## Chaetomium thermophilum CTHT_0007690 26S proteasome regulatory subunit 8 homolog [G0RYS1]

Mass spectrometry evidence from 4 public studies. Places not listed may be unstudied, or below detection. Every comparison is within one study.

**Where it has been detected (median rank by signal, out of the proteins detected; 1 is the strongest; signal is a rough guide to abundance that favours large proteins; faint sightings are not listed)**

- mycelium  #380 of 3700 (1 study)
- cultured cells  #690 of 5000 (1 study)

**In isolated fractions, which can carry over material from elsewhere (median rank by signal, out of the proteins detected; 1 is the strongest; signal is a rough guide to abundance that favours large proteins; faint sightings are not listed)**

- cultured cells, high-molecular-weight SEC fractions  #140 of 3000 (1 study)

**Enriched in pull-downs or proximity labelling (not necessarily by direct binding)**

- SND3-TwinStrep/CCDC47-FLAG pull-down vs wild-type control pull-down, both in the ribosome-pellet fraction [ribosome-pellet fraction of anti-FLAG pull-downs from Chaetomium thermophilum membranes]: quantified only in SND3/CCDC47 pellet (n=4)